Title: PI 16:0_16:0

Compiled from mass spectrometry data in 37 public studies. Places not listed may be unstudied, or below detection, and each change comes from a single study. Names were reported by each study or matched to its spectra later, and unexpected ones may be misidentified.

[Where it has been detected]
* blood plasma (Homo sapiens): 3 studies
* left ventricle (Homo sapiens): 2 studies
* skeletal muscle (Mus musculus): 2 studies
* basal ganglia (Mus musculus): 2 studies
* cerebellum (Mus musculus): 2 studies
* cerebral cortex (Mus musculus): 2 studies
* hypothalamus (Mus musculus): 2 studies
* medulla (Mus musculus): 2 studies
* midbrain (Mus musculus): 2 studies
* olfactory bulb (Mus musculus): 2 studies
* pons (Mus musculus): 2 studies
* thalamus (Mus musculus): 2 studies
* liver (Mus musculus): 2 studies
* blood plasma (Mus musculus): 2 studies
* cerebrum (Mus musculus): 2 studies
* blood plasma (Rattus norvegicus): 2 studies
* HEK293 cells (Homo sapiens): 1 study
* MDA-MB-468 cells (Homo sapiens): 1 study
* dried blood spots (Homo sapiens): 1 study
* blood serum (Homo sapiens): 1 study
* K562 cells (Homo sapiens): 1 study
* bone (Homo sapiens): 1 study
* HCT116 spheroids (Homo sapiens): 1 study
* HT-29 spheroids (Homo sapiens): 1 study
* MDA-MB-231 cells (Homo sapiens): 1 study
* aortic valve (Homo sapiens): 1 study
* MIA PaCa-2 cells (Homo sapiens): 1 study
* RCC4 cells (Homo sapiens): 1 study
* HT-1080 cells (Homo sapiens): 1 study
* glioblastoma stem cells (Homo sapiens): 1 study
* liver (Macaca fascicularis): 1 study
* blood serum (Macaca fascicularis): 1 study
* hepatic portal vein serum (Macaca fascicularis): 1 study
* brain (Mesocricetus auratus): 1 study
* heart (Mus musculus): 1 study
* brain (Mus musculus): 1 study
* testis (Mus musculus): 1 study
* white adipose tissue (Mus musculus): 1 study
* skin (Mus musculus): 1 study
* hippocampus (Mus musculus): 1 study
* lung airways (Mus musculus): 1 study
* KPC cells (Mus musculus): 1 study
* heart ventricle (Mus musculus): 1 study
* spinal cord (Mus musculus): 1 study
* spleen (Myotis lucifugus): 1 study
* spleen (Myotis lucifugus with Pseudogymnoascus destructans): 1 study
* white adipose tissue (Myotis lucifugus): 1 study

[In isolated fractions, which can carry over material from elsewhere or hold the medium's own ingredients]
* skeletal muscle, mitochondria (Homo sapiens): 1 study
* kidney cortex, mitochondria (Rattus norvegicus): 1 study

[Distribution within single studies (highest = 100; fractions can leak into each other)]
* Mus musculus: olfactory bulb 100, medulla 32, pons 31, thalamus 27, down to cerebellum 12

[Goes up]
* fibrotic vs mildly diseased section — bicuspid aortic valve tissue from female patients with fibro-calcific aortic valve disease — 1.9× (n=4)
* chronic unpredictable mild stress vs unstressed control, both given saline — plasma of adult male Sprague-Dawley rats — 1.7× (n=8)
* lauric acid-rich diet vs normal chow, both with vehicle — plasma of female mice with experimental autoimmune encephalomyelitis — 3.1× (n=9)
* house dust mite sensitization vs saline, filtered air — microdissected lung airways of adult male BALB/c mice — 1.7× (n=8)

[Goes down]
* ME/CFS vs healthy controls — blood plasma of adult humans — 2× (n=39)
* albiflorin vs saline, in chronically stressed rats — plasma of adult male Sprague-Dawley rats — 1.9× (n=8)
* high-fat diet vs low-fat control diet, before meal — blood plasma of rats fed a high-fat diet vs blood plasma of rats fed a low-fat control diet — 5× (n=10)
* alkylglycerol diet vs standard chow, in dilated cardiomyopathy — blood plasma of 26-week-old female mice — 1.7× (n=7)
* alkylglycerol diet vs standard chow, in non-transgenic mice — blood plasma of 26-week-old female mice — 2.1× (n=11)
* alkylglycerol diet vs standard chow, in dilated cardiomyopathy — blood plasma of 26-week-old male mice — 1.9× (n=8)
* dilated cardiomyopathy vs non-transgenic, both on standard chow — ventricles of 26-week-old male mice — 1.6× (n=7)
* 1000 nM methotrexate (24 h) vs vehicle — human K562 cells — 14× (n=10)
* spontaneous type 2 diabetes vs healthy control, both on chow diet — liver of aged male cynomolgus macaques — 3.9× (n=3)
* 370 µM homocysteine for 8 h vs 100 µM methionine at 0 h — human MDA-MB-468 breast cancer cells — 2× (n=3)
* Scd1-defective (Scd1 ab-2J) vs wild type — white abdominal fat of 6-week-old male C57BL/6J mice — 4.2× (n=5)

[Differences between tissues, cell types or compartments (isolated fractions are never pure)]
* cerebellum vs cerebral cortex — brain regions of 92-week-old wild-type C57BL/6N mice — 1.8× lower (n=16)
* olfactory bulb vs cerebral cortex — brain regions of 92-week-old wild-type C57BL/6N mice — 4.6× higher (n=15)